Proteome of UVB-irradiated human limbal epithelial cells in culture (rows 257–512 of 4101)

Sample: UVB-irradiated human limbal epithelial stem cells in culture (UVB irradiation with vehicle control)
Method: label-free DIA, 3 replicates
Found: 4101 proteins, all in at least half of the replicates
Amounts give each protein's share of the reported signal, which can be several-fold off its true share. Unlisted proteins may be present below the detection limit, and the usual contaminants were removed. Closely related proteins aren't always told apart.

rank,symbol,protein id,abundance (ppm)
257,CCT5,P48643,760
258,CALU,O43852,760
259,ACSL3,O95573,760
260,XRCC6,P12956,750
261,CDC42,P60953,750
262,NME2,P22392,750
263,FAU,P62861,740
264,BSG,P35613,740
265,PTBP1,P26599,730
266,VPS29,Q9UBQ0,730
267,DSP,P15924,730
268,RAB1A,P62820,730
269,PHB1,P35232,730
270,SSBP1,Q04837,720
271,VAPA,Q9P0L0,720
272,RPS12,P25398,720
273,RPL12,P30050,720
274,GLO1,Q04760,720
275,CTSC,P53634,710
276,ANP32A,P39687,710
277,SSR1,P43307,700
278,TUBA4A,P68366,700
279,SLC25A1,P53007,690
280,RPS5,P46782,690
281,DARS1,P14868,690
282,ITGA3,P26006,690
283,OCIAD2,Q56VL3,690
284,TPM3,P06753,680
285,PSMB6,P28072,680
286,TSPO,P30536,670
287,KRT7,P08729,670
288,RPL17,P18621,660
289,LRRC59,Q96AG4,660
290,ANXA4,P09525,660
291,RPL37A,P61513,650
292,UBA1,P22314,650
293,FHL2,Q14192,650
294,ANP32B,Q92688,650
295,ACTR2,P61160,650
296,ITGB1,P05556,640
297,PLS3,P13797,640
298,LRPPRC,P42704,640
299,ATP6V1A,P38606,640
300,FBL,P22087,640
301,ARPC1B,O15143,630
302,SLC25A24,Q6NUK1,630
303,EIF4G1,Q04637,630
304,ATP6AP1,Q15904,630
305,EIF3A,Q14152,630
306,PSME1,Q06323,630
307,SND1,Q7KZF4,630
308,AP2M1,Q96CW1,620
309,NONO,Q15233,620
310,SOD1,P00441,620
311,EIF3E,P60228,620
312,IL18,Q14116,620
313,NIBAN2,Q96TA1,610
314,MAPK1,P28482,610
315,SEPTIN2,Q15019,610
316,EPPK1,P58107,600
317,PDIA6,Q15084,600
318,SCARB2,Q14108,600
319,CAPG,P40121,600
320,RPL13A,P40429,600
321,SPCS2,Q15005,590
322,EPRS1,P07814,590
323,DYNC1H1,Q14204,590
324,S100A11,P31949,590
325,ILF2,Q12905,580
326,RPSA,P08865,580
327,UGP2,Q16851,580
328,ATIC,P31939,580
329,CALD1,Q05682,570
330,KPNB1,Q14974,570
331,IDH1,O75874,570
332,TARS1,P26639,570
333,CORO1B,Q9BR76,570
334,SRSF6,Q13247,560
335,SERPINB2,P05120,560
336,RAB10,P61026,560
337,EIF3D,O15371,560
338,CAPZB,P47756,550
339,PTGES3,Q15185,550
340,THBS1,P07996,550
341,RTN3,O95197,550
342,HSD17B10,Q99714,550
343,HARS1,P12081,550
344,DHRS7,Q9Y394,550
345,LMAN2,Q12907,540
346,PSMB4,P28070,540
347,PAFAH1B2,P68402,540
348,FKBP4,Q02790,540
349,PRKCSH,P14314,540
350,ETFA,P13804,540
351,MYO1B,O43795,540
352,PDLIM5,Q96HC4,540
353,RNH1,P13489,540
354,ERO1A,Q96HE7,540
355,SERPINH1,P50454,540
356,PSMD6,Q15008,540
357,TMEM43,Q9BTV4,530
358,PPIF,P30405,530
359,SARS1,P49591,530
360,MATR3,P43243,530
361,AKR1B1,P15121,530
362,RPS19,P39019,530
363,ECHS1,P30084,530
364,GARS1,P41250,530
365,VDAC3,Q9Y277,530
366,EIF3B,P55884,530
367,PSME3,P61289,530
368,COPA,P53621,530
369,IMMT,Q16891,530
370,TWF1,Q12792,520
371,PSMC4,P43686,520
372,PDXK,O00764,520
373,SEC23A,Q15436,520
374,SEPTIN7,Q16181,520
375,PPP2R1A,P30153,520
376,GART,P22102,520
377,TMED7,Q9Y3B3,520
378,TECR,Q9NZ01,520
379,ESYT1,Q9BSJ8,510
380,PDCD6IP,Q8WUM4,510
381,CCT2,P78371,510
382,PAICS,P22234,510
383,HSD17B12,Q53GQ0,510
384,HEXB,P07686,510
385,SEPTIN9,Q9UHD8,510
386,GM2A,P17900,510
387,MTCH2,Q9Y6C9,510
388,FKBP9,O95302,500
389,PSMA3,P25788,500
390,IARS1,P41252,500
391,ARPC5,O15511,500
392,RUVBL2,Q9Y230,500
393,PSMB1,P20618,500
394,OLA1,Q9NTK5,500
395,SLC25A6,P12236,500
396,EIF4E,P06730,500
397,NOP56,O00567,500
398,AHNAK,Q09666,500
399,ITGA2,P17301,500
400,SRSF1,Q07955,500
401,PSMD5,Q16401,490
402,NCLN,Q969V3,490
403,ARF4,P18085,490
404,PARK7,Q99497,490
405,HNRNPAB,Q99729,490
406,FDPS,P14324,490
407,CRK,P46108,480
408,RARS1,P54136,480
409,DNAJA1,P31689,480
410,LSS,P48449,480
411,F3,P13726,480
412,ARHGAP1,Q07960,480
413,DNM1L,O00429,470
414,HNRNPL,P14866,470
415,ASS1,P00966,470
416,TLN1,Q9Y490,470
417,CD59,P13987,470
418,ERP44,Q9BS26,470
419,DDX17,Q92841,470
420,LMAN1,P49257,470
421,PSMA2,P25787,470
422,ATP2A2,P16615,470
423,ATP1A1,P05023,460
424,SOD2,P04179,460
425,PSMD3,O43242,460
426,PPA2,Q9H2U2,460
427,HNRNPM,P52272,460
428,APMAP,Q9HDC9,460
429,EIF3I,Q13347,460
430,PSMD11,O00231,460
431,LAMA3,Q16787,460
432,G3BP1,Q13283,460
433,GFPT1,Q06210,460
434,STMN1,P16949,450
435,PSMC5,P62195,450
436,HYOU1,Q9Y4L1,450
437,CTTN,Q14247,450
438,JUP,P14923,450
439,SPTAN1,Q13813,450
440,SPTBN1,Q01082,450
441,PSAT1,Q9Y617,440
442,YARS1,P54577,440
443,RPS17,P08708,440
444,ETFB,P38117,440
445,VPS4B,O75351,440
446,GDI2,P50395,440
447,CARHSP1,Q9Y2V2,440
448,CTSZ,Q9UBR2,440
449,PSMA7,O14818,440
450,ITGB4,P16144,440
451,DHRS4,Q9BTZ2,430
452,PFKP,Q01813,430
453,ILF3,Q12906,430
454,OGDH,Q02218,430
455,LASP1,Q14847,430
456,ATL3,Q6DD88,430
457,LIMA1,Q9UHB6,430
458,RPLP2,P05387,430
459,H1-0,P07305,420
460,UQCRC2,P22695,420
461,CTNNA1,P35221,420
462,CAPZA1,P52907,420
463,PNP,P00491,420
464,HMGB1,P09429,420
465,NAMPT,P43490,420
466,RRBP1,Q9P2E9,420
467,CD44,P16070,420
468,DHX9,Q08211,420
469,CTNND1,O60716,420
470,DDX1,Q92499,420
471,ETF1,P62495,420
472,ALDH9A1,P49189,410
473,ALYREF,Q86V81,410
474,QARS1,P47897,410
475,ATP6V1E1,P36543,410
476,PYGL,P06737,410
477,G6PD,P11413,410
478,TIGAR,Q9NQ88,410
479,VARS1,P26640,410
480,HMGB3,O15347,410
481,COPB2,P35606,410
482,HSD17B4,P51659,400
483,PCBP2,Q15366,400
484,PSMD8,P48556,400
485,SYPL1,Q16563,400
486,DDX5,P17844,400
487,PCYOX1,Q9UHG3,400
488,ANXA11,P50995,400
489,DHCR7,Q9UBM7,400
490,TRIM28,Q13263,400
491,PSMD13,Q9UNM6,400
492,FAM162A,Q96A26,400
493,ARHGDIB,P52566,400
494,SRSF7,Q16629,390
495,PSMA5,P28066,390
496,PFN2,P35080,390
497,ATP6V1B2,P21281,390
498,EIF3H,O15372,390
499,NANS,Q9NR45,390
500,NPEPPS,P55786,390
501,HADH,Q16836,390
502,DLD,P09622,390
503,DSTN,P60981,390
504,LAMTOR3,Q9UHA4,390
505,TPD52L2,O43399,390
506,SCP2,P22307,390
507,ASNS,P08243,380
508,ACOT9,Q9Y305,380
509,KARS1,Q15046,380
510,COX4I1,P13073,380
511,CAB39,Q9Y376,380
512,PRKDC,P78527,380